Chlorocebus sabaeus D-dopachrome decarboxylase (A0A0D9SBD4)

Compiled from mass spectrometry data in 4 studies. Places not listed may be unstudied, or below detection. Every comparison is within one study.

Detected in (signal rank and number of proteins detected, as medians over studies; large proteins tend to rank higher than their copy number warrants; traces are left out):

COS-7 cells	#400 of 7900 (1 study)
Vero E6 cells (Chlorocebus sabaeus with Severe acute respiratory syndrome coronavirus 2)	#760 of 4400 (3 studies, 460 to 1700)
Vero E6 cells	#1100 of 5100 (2 studies, 990 to 1100)